## susE – Outer membrane protein SusE, Bacteroides thetaiotaomicron

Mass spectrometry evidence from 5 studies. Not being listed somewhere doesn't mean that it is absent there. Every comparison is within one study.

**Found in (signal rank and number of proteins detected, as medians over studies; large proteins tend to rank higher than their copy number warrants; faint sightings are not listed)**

cultured cells (Bacteroides thetaiotaomicron with Agathobacter rectalis)  no. 140 of 2000 (1 study)
cultured cells  no. 670 of 2100 (2 studies, 150 to 1200)

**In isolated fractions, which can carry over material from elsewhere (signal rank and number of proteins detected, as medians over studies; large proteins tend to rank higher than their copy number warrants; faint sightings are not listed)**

cultured cells, outer membrane vesicles  no. 160 of 760 (1 study)
cultured cells, membranes  no. 670 of 3200 (1 study)

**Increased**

Bacteroides thetaiotaomicron VPI-5482 cultures in minimal medium | mucin vs glucose as sole carbon source | quantified only in Mucin (n=3)
Bacteroides thetaiotaomicron VPI-5482 cultures in minimal medium | soy protein vs glucose as sole carbon source | quantified only in Soy protein (n=3)
Bacteroides thetaiotaomicron VPI-5482 cultures in minimal medium | yeast protein vs glucose as sole carbon source | quantified only in Yeast protein (n=3)

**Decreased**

Bacteroides thetaiotaomicron VPI-5482 cultures in minimal medium | egg-white protein vs yeast protein as sole carbon source | 7-fold (n=4)
outer membrane vesicles from cultures of Bacteroides thetaiotaomicron VPI-5482 | glucose-6-phosphate dehydrogenase (BT1221) deletion vs wild type | 1.7-fold (n=5)
whole cells of Bacteroides thetaiotaomicron VPI-5482 | BT1221 (G6PDH) deletion vs wild type | 2.6-fold (n=6)
whole cells of Bacteroides thetaiotaomicron VPI-5482 | rokA (glucokinase) deletion vs wild type | 1.6-fold (n=5)